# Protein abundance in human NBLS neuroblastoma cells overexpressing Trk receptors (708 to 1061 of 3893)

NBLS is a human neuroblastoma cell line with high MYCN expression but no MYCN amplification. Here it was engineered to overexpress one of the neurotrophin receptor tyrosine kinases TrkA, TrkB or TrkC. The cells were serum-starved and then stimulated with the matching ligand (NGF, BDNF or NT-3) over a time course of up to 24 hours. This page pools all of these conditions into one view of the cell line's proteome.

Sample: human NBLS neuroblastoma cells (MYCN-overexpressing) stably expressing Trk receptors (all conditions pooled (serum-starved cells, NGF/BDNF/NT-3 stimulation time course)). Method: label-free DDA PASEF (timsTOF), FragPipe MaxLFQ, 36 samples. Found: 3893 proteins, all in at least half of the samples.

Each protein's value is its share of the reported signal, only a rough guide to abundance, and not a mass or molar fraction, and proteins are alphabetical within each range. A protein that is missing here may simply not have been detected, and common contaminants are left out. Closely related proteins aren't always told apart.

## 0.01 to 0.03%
AASDHPPT; ABCE1; ACADM; ACBD3; ACSL3; ADK; ADNP; ADSL; AGPS; AIMP1.
AKAP12; ALDH2; ALDH9A1; ANXA7; APMAP; ARCN1; ARPC1A; ARPC2; ATAD3A; ATF7IP2.
ATP5IF1; ATP5PD; ATP6V1E1; ATP6V1G1; ATP6V1G2; ATXN10; ATXN2L; BID; BLVRA; BPNT1.
BSG; CBR1; CBS; CBX1; CCDC12; CCDC86; CD276; CDC37; CDC5L; CDV3.
CEBPZ; CFDP1; CHD4; CHD7; CHERP; CHGB; CHORDC1; CKAP4; CLASP1; CLINT1.
CNN3; CNPY3; COL19A1; COPB1; COPE; COPG1; COX17; CPLX2; CPNE1; CPSF6.
CRIP1; CRYZ; CS; CSNK1D; CTR9; CXorf49; CYB5R3; CYC1; DARS2; DCTN1.
DCXR; DDB1; DDX23; DDX27; DDX39A; DDX42; DDX50; DFFA; DHX30; DIAPH1.
DIDO1; DNAJB1; DNAJB11; DNAJC7; DNAJC8; DNTTIP2; DPP3; DPYSL3; DPYSL5; DYNLRB1.
EBNA1BP2; ECH1; EDC4; EDF1; EFTUD2; EHMT1; EIF2A; EIF3D; EIF3E; EIF3J.
EIF4G2; EIF4G3; EIF4H; ELOC; ERP29; ERP44; ESD; ETF1; EXOSC10; FAF2.
FARSA; FARSB; FDFT1; FEN1; FH; FKBP10; FKBP5; G6PD; GATD3B; GCN1.
GDI1; GET3; GLOD4; GMPS; GNAI3; GNG10; GPANK1; GSPT1; GTF2I; GTF3C1.
GTF3C4; GTPBP4; HADHB; HCFC1; HDLBP; HINT2; HP1BP3; HPRT1; HSD17B4; HYOU1.
IARS1; IARS2; IDI1; IMP4; IMPA1; ITGB1; JAGN1; KDM3B; KIAA1671; KIF21A.
KIF5C; KLC1; KPNA4; LEMD2; LRRC59; LUC7L3; LYPLA2; MACROH2A2; MANF; MAP2.
MAP2K1; MAP4; MAPRE2; MCM2; MCRIP1; ME2; MIA3; MPST; MRPL12; MRPL50.
MRTO4; MSTO1; MTA2; MTCH2; MYBBP1A; MYEF2; MYL6; MYO1B; NCAM1; NCAPD2.
NCAPH; NDUFA12; NDUFA13; NDUFB4; NDUFS1; NDUFS3; NEFM; NELFB; NES; NHERF1.
NIP7; NIPSNAP1; NNT; NOP2; NPEPPS; NPLOC4; NSF; NSFL1C; NUDT5; NUP155.
NUP214; NUTF2; OAT; OCIAD2; OGA; OGT; PABPC4; PAFAH1B1; PAPSS1; PCBP1.
PDCD11; PDCD6IP; PDHB; PDLIM5; PEA15; PELP1; PFKM; PHF5A; PHPT1; PIN1.
PITPNB; PLD3; PNO1; PNP; POFUT1; POLE3; PPIH; PPM1A; PPME1; PPP1CA.
PPP1CC; PPP2R2A; PPP2R5E; PREB; PRMT5; PRPF4; PRPF6; PSMB3; PSMC1; PSMD11.
PSMD12; PSMD13; PSMD3; PSMD4; PSMD7; PSMD9; PSME3; PSPC1; PTP4A2; PYM1.
QARS1; RAB11B; RAB14; RAB21; RAD23A; RAMAC; RANGAP1; RARS1; RBM12; RBM4B.
RCC1; RFC3; RICTOR; RNF2; RNMT; RPA2; RPL24; RPN2; RPS25; RPS3.
RRP12; RRP15; RRP1B; RTCB; RTL1; RTRAF; RUFY3; S100A11; SART3; SCAMP1.
SDHA; SEC62; SEPHS1; SEPTIN6; SF3A2; SF3B6; SFXN1; SGTA; SH3BGRL3; SHMT2.
SKP1; SLC25A3; SLC25A5; SLC3A2; SMARCC2; SMC2; SMU1; SNAP25; SNW1; SNX3.
SRP19; SRPRA; SRRM2; SRRT; STRA6; STT3B; SUGT1; SUMO1; SV2A; SYT1.
TARS1; TCERG1; TCOF1; TECR; THUMPD1; TICAM2; TIMM10; TIMM9; TIPRL; TJP1.
TM9SF3; TMEM205; TOP2B; TPD52; TPPP3; TRA2A; TRMT10C; TRRAP; TWF2; TXNDC17.
U2AF2; U2SURP; UBE2M; UBQLN1; UBQLN2; UCHL3; UFL1; USO1; USP14; USP9X.
VAPA; VARS1; VCL; VPS33B; XAB2; XPO1; XRCC1; XRN2; YARS1; YLPM1.
YTHDC1; YTHDF2; YTHDF3; ZCCHC3.